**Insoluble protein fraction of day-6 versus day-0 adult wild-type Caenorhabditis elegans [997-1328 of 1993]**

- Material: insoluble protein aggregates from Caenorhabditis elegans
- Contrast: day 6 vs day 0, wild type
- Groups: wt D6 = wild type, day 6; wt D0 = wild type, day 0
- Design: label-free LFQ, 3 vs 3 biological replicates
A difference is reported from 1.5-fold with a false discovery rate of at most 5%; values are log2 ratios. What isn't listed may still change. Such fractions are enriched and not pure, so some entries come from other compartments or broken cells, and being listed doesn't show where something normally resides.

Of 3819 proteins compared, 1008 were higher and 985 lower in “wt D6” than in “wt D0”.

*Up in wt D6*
Actin-related protein 4 (swsn-6): +1.3; Serine/threonine-protein phosphatase 2A regulatory subunit rsa-1 (rsa-1): +1.3; Protein argonaute (alg-2): +1.3; IST1 homolog (istr-1): +1.3; Carboxylic ester hydrolase (cest-32): +1.3; Ferritin (ftn-2): +1.3; Uracil-DNA glycosylase (ung-1): +1.3; Uncharacterized peptidase C1-like protein F26E4.3 (F26E4.3): +1.3; Defecation cycle abnormal dec-7 (dec-7): +1.3; PAX-interacting protein 1 (pis-1): +1.3; Endoplasmic reticulum transmembrane protein (4D656): +1.3; WD_REPEATS_REGION domain-containing protein (swan-1): +1.3.
Peptidyl-prolyl cis-trans isomerase 11 (cyn-11): +1.3; Alpha-mannosidase (aman-1): +1.3; Cathepsin F (tag-196): +1.2; Major facilitator superfamily (MFS) profile domain-containing protein (C53B4.3): +1.2; Replication factor C subunit 4 (rfc-4): +1.2; Skp1-related protein (skr-3): +1.2; RRM domain-containing protein (rsp-8): +1.2; Intermediate filament protein ifc-2 (ifc-2): +1.2; SXP/RAL-2 family protein Ani s 5-like cation-binding domain-containing protein (srlf-1): +1.2; DNA replication licensing factor mcm-5 (mcm-5): +1.2; carnitine O-palmitoyltransferase (cpt-1): +1.2; U1 small nuclear ribonucleoprotein 70 kDa (rnp-7): +1.2.
G-protein regulator 2 (gpr-2/gpr-1): +1.2; UDP-glucuronosyltransferase (ugt-26): +1.2; Nematode polyprotein allergen related, post-translationnally cleaved, the diverse 14.5 kDa cleavage products bind lipids and retinol (164.6 kD) (Npa-1) (npa-1): +1.2; SWI/SNF complex subunit SMARCC2 (swsn-1): +1.2; Probable DNA polymerase delta small subunit (F12F6.7): +1.2; Transthyretin-like family protein (ttr-48): +1.2; RNA polymerase II-associated factor 1 homolog (tag-343): +1.2; Serine/threonine-protein kinase VRK1 (vrk-1): +1.2; Fungal lipase-type domain-containing protein (CELE_T21H3.1): +1.2; Probable ATP-dependent RNA helicase DDX23 (ddx-23): +1.2; ATP-dependent DNA helicase II subunit 2 (cku-80): +1.2; Cell division cycle protein 27 homolog (mat-1): +1.2.
Kinase (ipmk-1): +1.2; Chromo domain-containing protein (cec-5): +1.2; Major facilitator superfamily (MFS) profile domain-containing protein (C46C2.2): +1.2; Putative guanine nucleotide exchange factor MSS4 homolog (Y62E10A.11): +1.2; RING-type domain-containing protein (rcs-1): +1.2; Protein lgg-2 (lgg-2): +1.2; MARVEL domain-containing protein (sph-1): +1.2; Alpha-catenin-like protein hmp-1 (hmp-1): +1.2; EF-hand domain-containing protein (pbo-1): +1.2; LAMP family protein lmp-1 (lmp-1): +1.2; Peptidyl-prolyl cis-trans isomerase (cyn-12): +1.2; E3 ubiquitin-protein ligase wwp-1 (wwp-1): +1.2.
Fatty acid-binding protein homolog 1 (lbp-1): +1.2; FACT complex subunit spt-16 (spt-16): +1.2; Serine/threonine-protein kinase/endoribonuclease ire-1 (ire-1): +1.2; Deoxyribonuclease-2 (nuc-1): +1.2; Phospholipid/glycerol acyltransferase domain-containing protein (CELE_Y38C1AA.1): +1.2; Target of ERK kinase mpk-1 (toe-2): +1.2; Selenocysteine lyase (scly-1): +1.2; Laminin subunit beta-1 (lam-1): +1.2; G protein-coupled receptor kinase 1 (grk-1): +1.2; GM2 Activator Protein family member (gmap-1): +1.2; PID domain-containing protein (CELE_R148.5): +1.2; DNA replication licensing factor mcm-4 (mcm-4): +1.2.
Uncharacterized protein (CELE_ZK1058.9): +1.2; Protein kinase domain-containing protein (CELE_F14B8.5): +1.2; Pantothenate kinase (pnk-1): +1.2; Transmembrane protein 222 (CELE_H20J04.6): +1.2; CSD domain-containing protein (cey-4): +1.2; DNA helicase (mcm-7): +1.1; vesicle-fusing ATPase (vps-4): +1.1; Protein mago nashi homolog (mag-1): +1.1; MoaB/Mog domain-containing protein (moc-1): +1.1; Protein let-418 (let-418): +1.1; Transporter (snf-11): +1.1; Tropomyosin isoforms a/b/d/f (lev-11): +1.1.
DUF19 domain-containing protein (CELE_F55B11.3): +1.1; Nematode cuticle collagen N-terminal domain-containing protein (col-143): +1.1; Apical junction molecule ajm-1 (ajm-1): +1.1; Protein SPT2 homolog (CELE_T05A12.3): +1.1; AMP-dependent synthetase/ligase domain-containing protein (dip-2): +1.1; Casein kinase I isoform delta (kin-20): +1.1; ATP-dependent RNA helicase A (rha-1): +1.1; Uncharacterized protein C44B7.5 (C44B7.5): +1.1; Anaphase-promoting complex subunit 2 (apc-2): +1.1; Probable pre-mRNA-splicing factor ATP-dependent RNA helicase mog-1 (mog-1): +1.1; K Homology domain-containing protein (CELE_E02D9.1): +1.1; SWI/SNF-related matrix-associated actin-dependent regulator of chromatin subfamily A containing DEAD/H box 1 homolog (smrd-1): +1.1.
SH3 domain-containing protein (pix-1): +1.1; Probable DNA-directed RNA polymerases I, II, and III subunit RPABC3 (rpb-8): +1.1; PH domain-containing protein (tbc-2): +1.1; RRM domain-containing protein (nono-1): +1.1; RNA polymerase II subunit A C-terminal domain phosphatase (fcp-1): +1.1; Anaphase-promoting complex subunit 1 (mat-2): +1.1; WDR59/RTC1-like RING zinc finger domain-containing protein (CELE_Y32H12A.8): +1.1; Transcription elongation factor SPT5 (spt-5): +1.1; Gelsolin-like protein 1 (gsnl-1): +1.1; Receptor-mediated endocytosis protein 6 (rme-6): +1.1; Multidrug resistance-associated protein 5 (mrp-5): +1.1; ABC-type antigen peptide transporter (haf-2): +1.1.
DNA primase small subunit (pri-1): +1.1; Intermediate filament protein ifa-2 (mua-6): +1.1; Protein flightless-1 homolog (fli-1): +1.1; Cell division control protein 42 homolog (cdc-42): +1.1; NF-kappa-B-activating protein C-terminal domain-containing protein (let-504): +1.1; DNA polymerase delta catalytic subunit (F10C2.4): +1.1; Probable small nuclear ribonucleoprotein E (snr-6): +1.1; Kinesin-like protein (bmk-1): +1.1; Chromatin-remodeling complex ATPase chain isw-1 (isw-1): +1.1; Probable RNA methyltransferase Y17G7B.18 (Y17G7B.18): +1.1; Anillin-like protein 1 (ani-1): +1.1; Ulp1 protease family, C-terminal catalytic domain containing protein (CELE_Y94H6A.10): +1.1.
RRM domain-containing protein (pabp-2): +1.1; CUB-like domain-containing protein (C29F3.7): +1.1; Endonuclease/exonuclease/phosphatase family protein (C01B10.3): +1.1; Serine or cysteine protease inhibitor (srp-1): +1.1; Ras association domain-containing protein 1 homolog (rsf-1): +1.1; Replication factor C subunit 3 (rfc-3): +1.1; Myosin motor domain-containing protein (hum-2): +1.1; Cytochrome b-c1 complex subunit 6 (CELE_T27E9.2): +1.1; Tyramine beta-hydroxylase (tbh-1): +1.1; Peptidase A1 domain-containing protein (asp-5): +1.1; DNA topoisomerase 1 (top-1): +1.1; Chromatin target of PRMT1 protein C-terminal domain-containing protein (CELE_Y92H12BR.2): +1.1.
Transcription factor dpl-1 (dpl-1): +1.1; Calcipressin-like protein (rcan-1): +1.1; Ku domain-containing protein (cku-70): +1.0; Exocyst complex component 5 (sec-10): +1.0; Phosphatidylinositol 3-kinase catalytic subunit type 3 (vps-34): +1.0; IgGFc-binding protein-like (CELE_T01D3.6): +1.0; Lysine-specific histone demethylase 1 (spr-5): +1.0; DreBriN 1/DreBriN-like (Where Drebrin is from Developmentally REgulated BRaIN protein) family homolog (dbn-1): +1.0; WW domain-containing protein tag-325 (tag-325): +1.0; Splicing factor U2AF 35 kDa subunit (uaf-2): +1.0; Paramyosin (unc-15): +1.0; Autophagic-related protein 16.1 (atg-16.1): +1.0.
Charged multivesicular body protein 2a (vps-2): +1.0; ATPase family protein 2 homolog (cdc-48.3): +1.0; Leucine-rich repeat-containing protein 15-like (lron-2): +1.0; RRM domain-containing protein (rbmx-2): +1.0; Trimethylguanosine synthase (tgs-1): +1.0; U4/U6 small nuclear ribonucleoprotein Prp3 (prp-3): +1.0; DNA replication licensing factor mcm-6 (mcm-6): +1.0; Transcription-associated protein 1 (trr-1): +1.0; Gamma-tubulin complex component (gip-1): +1.0; RNB domain-containing protein (CELE_W06E11.1): +1.0; Ras-related protein ced-10 (ced-10): +1.0; Na(+)/H(+) exchange regulatory cofactor-like protein nrfl-1 (nrfl-1): +1.0.
Solute carrier family 12 member 9 (CELE_T04B8.5): +1.0; Protein SZT2 (CELE_F54B3.1): +1.0; DNA polymerase alpha subunit B (div-1): +1.0; small monomeric GTPase (ral-1): +1.0; Sister chromatid cohesion protein DCC1 (dscc-1): +1.0; DNA primase large subunit (pri-2): +1.0; Dual specificity mitogen-activated protein kinase kinase sek-1 (sek-1): +1.0; FANCD2 (fcd-2): +1.0; Laminin-like protein lam-2 (lam-2): +1.0; SWI/SNF chromatin-remodeling accessory subunit 2 (swsn-2.2): +1.0; Farnesyl pyrophosphate synthase (fdps-1): +1.0; AAA+ ATPase domain-containing protein (ctf-18): +1.0.
Serine/threonine-protein kinase mig-15 (mig-15): +1.0; Ig-like domain-containing protein (oig-2): +1.0; WDHD1/CFT4 second beta-propeller domain-containing protein (ctf-4): +1.0; Uncharacterized protein F42A8.1 (F42A8.1): +1.0; Probable replication factor A 73 kDa subunit (rpa-1): +1.0; Autophagy-related protein 5 (atg-5): +1.0; Basement membrane-specific heparan sulfate proteoglycan core protein (unc-52): +1.0; WD repeat and FYVE domain-containing protein 3 (wdfy-3): +1.0; DNA helicase (mcm-2): +1.0; Replication factor C subunit 1 (rfc-1): +1.0.

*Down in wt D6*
Small ribosomal subunit protein uS4 (rps-9): -1.1; Nucleoside hydrolase (Y43F8C.13): -1.1; Probable adenylate kinase isoenzyme ZK673.2 (ZK673.2): -1.1; Ig-like domain-containing protein (zig-12): -1.1; Nematode cuticle collagen N-terminal domain-containing protein (col-106): -1.1; ABC-type antigen peptide transporter (haf-4): -1.1; Non-specific lipid-transfer protein-like 2 (daf-22): -1.1; Eukaryotic translation initiation factor 3 subunit K (eif-3.K): -1.1; AFG3-like protein spg-7 (spg-7): -1.0; Vacuolar protein sorting-associated protein 41 homolog (vps-41): -1.0; Succinate dehydrogenase [ubiquinone] iron-sulfur subunit, mitochondrial (sdhb-1): -1.0; Methylcrotonoyl-CoA carboxylase subunit alpha, mitochondrial (mccc-1): -1.0; Phosphatidylinositol-binding clathrin assembly protein unc-11 (unc-11): -1.0; Putative phospholipase B-like 2 (F09B12.3): -1.0; Small ribosomal subunit protein eS6 (rps-6): -1.0; Multifunctional protein pyr-1 (pyr-1): -1.0; sn-1-specific diacylglycerol lipase ABHD11 (abhd-11.2): -1.0; Ras-related protein Rab-3 (rab-3): -1.0; ATP synthase subunit d, mitochondrial (atp-5): -1.0; Probable electron transfer flavoprotein subunit alpha, mitochondrial (F27D4.1): -1.0; arginine kinase (CELE_W10C8.5): -1.0; Zinc finger CCCH domain-containing protein 15 homolog (F27D4.4): -1.0; Protein phosphatase (CELE_W09D10.4): -1.0; 2,3-bisphosphoglycerate-independent phosphoglycerate mutase (ipgm-1): -1.0; Guanyl-specific ribonuclease pgl-1 (pgl-1): -1.0; Arginine-hydroxylase NDUFAF5, mitochondrial (CELE_K09E4.3): -1.0; La-related protein 1 (larp-1): -1.0.
AMP deaminase (ampd-1): -1.0; DeHydrogenases, Short chain (dhs-13): -1.0; Very-long-chain (3R)-3-hydroxyacyl-CoA dehydratase hpo-8 (hpo-8): -1.0; ABC1 atypical kinase-like domain-containing protein (CELE_D2023.6): -1.0; Glyceraldehyde-3-phosphate dehydrogenase 3 (gpd-3/gpd-2): -1.0; 39S ribosomal protein L1, mitochondrial (mrpl-1): -1.0; ATP-dependent Clp protease proteolytic subunit 1, mitochondrial (clpp-1): -1.0; T-complex protein 1 subunit alpha (cct-1): -1.0; Probable enoyl-CoA hydratase, mitochondrial (ech-6): -1.0; Lipid droplet localized protein (ldp-1): -1.0; DRIM domain-containing protein (utp-20): -1.0; Probable ATP synthase subunit g 2, mitochondrial (asg-2): -1.0; Adenosylhomocysteinase (ahcy-1): -1.0; hydroxymethylglutaryl-CoA lyase (CELE_Y71G12B.10): -1.0; Probable arginine kinase F46H5.3 (F46H5.3): -1.0; Small ribosomal subunit protein uS14 (rps-29): -1.0; Nucleolar GTP-binding protein 2 (ngp-1): -1.0; 26S proteasome non-ATPase regulatory subunit 8 (rpn-12): -1.0; Peptidase M3A/M3B catalytic domain-containing protein (CELE_Y67H2A.7): -1.0; Small ribosomal subunit protein uS14m (mrps-14): -1.0; Probable nuclear transport factor 2 (ran-4): -1.0; DeHydrogenases, Short chain (CELE_Y47G6A.22): -1.0; Putative aldehyde dehydrogenase family 7 member A1 homolog (alh-9): -1.0; Uncharacterized protein F36G3.2 (F36G3.2): -1.0; Thioredoxin domain-containing protein (prdx-6): -1.0; Ethylmalonyl-CoA decarboxylase (C32E8.9): -1.0; Bifunctional glyoxylate cycle protein (icl-1): -1.0.
ZM domain-containing protein (hpo-34): -1.0; ATP synthase subunit beta, mitochondrial (atp-2): -1.0; Probable inactive acireductone dioxygenase 1 (T01D1.4): -1.0; NADH-cytochrome b5 reductase (hpo-19): -1.0; RNA-binding protein NOB1 (nobh-1): -1.0; Germline survival defective-1 (gls-1): -1.0; Serine hydroxymethyltransferase (mel-32): -1.0; Peptidyl-prolyl cis-trans isomerase (fkb-5): -1.0; Proline dehydrogenase 1, mitochondrial (prdh-1): -1.0; Small ribosomal subunit protein uS5 (rps-2): -1.0; Fructose-bisphosphate aldolase 2 (aldo-2): -1.0; Glycine N-acyltransferase-like protein (CELE_F43H9.4): -1.0; Palmitoyl-CoA hydrolase (C17C3.1): -1.0; Mitochondrial import receptor subunit TOM40 homolog (tomm-40): -1.0; Protein phosphatase fem-2 (fem-2): -1.0; Oxaloacetate tautomerase fahd-1, mitochondrial (fahd-1): -1.0; 6-phosphogluconate dehydrogenase, decarboxylating (T25B9.9): -1.0; CUE domain-containing protein (CELE_Y71F9AL.9): -1.0; glutathione transferase (gst-13): -1.0; Serine/threonine-protein kinase RIO2 (riok-2): -1.0; N-terminal acetyltransferase B complex subunit NAA25 homolog (cra-1): -0.9; glucuronosyltransferase (ugt-12): -0.9; Aminotransferase class I/classII large domain-containing protein (CELE_T25B9.1): -0.9; phosphoglucomutase (alpha-D-glucose-1,6-bisphosphate-dependent) (pgm-1): -0.9; Ubiquitin-conjugating enzyme E2 13 (ubc-13): -0.9; Dihydrolipoyl dehydrogenase, mitochondrial (dld-1): -0.9; ATP synthase subunit alpha, mitochondrial (atp-1): -0.9.
Protein HGH1 homolog (CELE_Y54H5A.2): -0.9; Multidrug resistance protein mrp-7 (mrp-7): -0.9; Small ribosomal subunit protein eS26 (rps-26): -0.9; Density-regulated protein homolog (Y47D3A.21): -0.9; NADH:flavin oxidoreductase/NADH oxidase N-terminal domain-containing protein (CELE_ZK742.4): -0.9; Iron-binding zinc finger CDGSH type domain-containing protein (cisd-1): -0.9; Superoxide dismutase [Cu-Zn] (sod-1): -0.9; 3-ketoacyl-CoA thiolase, mitochondrial (acaa-2): -0.9; Elongation factor G, mitochondrial (gfm-1): -0.9; Small ribosomal subunit protein uS10m (mrps-10): -0.9; Titin homolog (ttn-1): -0.9; Alkyldihydroxyacetonephosphate synthase (ads-1): -0.9; Chromatin target of PRMT1 protein C-terminal domain-containing protein (aly-3): -0.9; Pyruvate kinase (pyk-2): -0.9; NADH:flavin oxidoreductase/NADH oxidase N-terminal domain-containing protein (CELE_ZK742.3): -0.9; BTAF (TBP-associated factor) homolog (btf-1): -0.9; Small ribosomal subunit protein eS1 (rps-3A): -0.9; Bifunctional L-3-cyanoalanine synthase/cysteine synthase (cysl-2): -0.9; Regulator of microtubule dynamics protein 1 (rmd-3): -0.9; Probable coatomer subunit zeta (copz-1): -0.9; Breast cancer type 2 susceptibility protein homolog (CELE_K01H12.4): -0.9; Aspartate aminotransferase (got-2.2): -0.9; Putative hydroxypyruvate isomerase (C05D11.5): -0.9; Mitochondrial import receptor subunit tomm-70 (tomm-70): -0.9; UDP-glucose 4-epimerase (gale-1): -0.9; Eukaryotic translation initiation factor 6 (eif-6): -0.9; Midasin (CELE_F55F10.1): -0.9.
Probable mitochondrial import inner membrane translocase subunit tin-44 (tin-44): -0.9; Large ribosomal subunit protein uL16 (rpl-10L): -0.9; arginine kinase (argk-1): -0.9; 28S ribosomal protein S18-2, mitochondrial (mrps-18b): -0.9; RAP domain-containing protein (fask-1): -0.9; Pyr_redox_2 domain-containing protein (wah-1): -0.9; Transcriptional regulatory protein (taco-1): -0.9; Thioredoxin domain-containing protein (sco-1): -0.9; Small ribosomal subunit protein eS7 (rps-7): -0.9; Eukaryotic translation initiation factor 3 subunit L (eif-3.L): -0.9; 2-oxoglutarate dehydrogenase, mitochondrial (ogdh-1): -0.9; Tubulin alpha chain (tba-4): -0.9; Protein arginine methyltransferase NDUFAF7 homolog, mitochondrial (ZK1128.1): -0.9; ZM domain-containing protein (CELE_F41B4.1): -0.9; Heat shock protein 90 (hsp-90): -0.9; ATP synthase subunit epsilon, mitochondrial (hpo-18): -0.9; L51_S25_CI-B8 domain-containing protein (CELE_Y54G11A.17): -0.9; DeHydrogenases, Short chain (C55A6.4): -0.9; CYtochrome P450 family (cyp-31a3): -0.9; Small ribosomal subunit protein eS4 (rps-4): -0.9; Acetyl-CoA hydrolase (CELE_ZK1320.9): -0.9; Co-chaperone protein daf-41 (daf-41): -0.9; Small ribosomal subunit protein RACK1 (rack-1): -0.9; Cytochrome OXidase assembly protein (cox-18): -0.9; U3 small nucleolar RNA-associated protein 13 C-terminal domain-containing protein (CELE_Y53C12B.1): -0.9; alpha-1,2-Mannosidase (mans-3): -0.9; Beta-lactamase-like protein 2 homolog (Y53F4B.39): -0.9.
DeHydrogenases, Short chain (CELE_R119.3): -0.9; Cytochrome b5 (cytb-5.1): -0.9; Small-subunit processome Utp12 domain-containing protein (CELE_T10B5.3): -0.9; Brix domain-containing protein ZK795.3 (ZK795.3): -0.9; Oligomycin sensitivity conferral protein (atp-3): -0.9; Carboxypeptidase (ctsa-2): -0.9; Methylthioribose-1-phosphate isomerase (C01G10.9): -0.9; Protein transport protein Sec61 subunit beta (sec-61.b): -0.9; Small ribosomal subunit protein uS15 (rps-13): -0.9; Sulfhydryl oxidase (Q20514): -0.9; Protein-lysine N-methyltransferase M142.8 (M142.8): -0.9; Mitochondrial import receptor subunit TOM22 homolog (tomm-22): -0.9; Golgi phosphoprotein 3 homolog sauron (CELE_Y47G6A.18): -0.9; Uncharacterized protein F52C9.3 (F52C9.3): -0.9; Large ribosomal subunit protein uL22 (rpl-17): -0.9; 63 kDa sperm flagellar membrane protein (CELE_ZC247.1): -0.9; dTDP-4-dehydrorhamnose 3,5-epimerase (rml-3): -0.9; Probable glycerol-3-phosphate acyltransferase, mitochondrial (acl-6): -0.9; Translocon-associated protein subunit delta (trap-4): -0.9; NAD(P)-binding protein (dhs-12): -0.9; 2-oxoisovalerate dehydrogenase subunit alpha, mitochondrial (bckd-1A): -0.9; Large ribosomal subunit protein uL29 (rpl-35): -0.9; Nucleolar protein 56 (nol-56): -0.9; 4-hydroxyphenylpyruvate dioxygenase (hpd-1): -0.9; Electron transfer flavoprotein subunit beta (etfb-1): -0.9; Alanine--glyoxylate aminotransferase 2, mitochondrial (CELE_T09B4.8): -0.9; Piwi-like protein (ppw-2): -0.9.
Glutamate dehydrogenase (gdh-1): -0.9; GOLD domain-containing protein (tmed-10): -0.9; BTB domain-containing protein (ivns-1): -0.9; Aminoacylase-1 (C06A6.4): -0.9.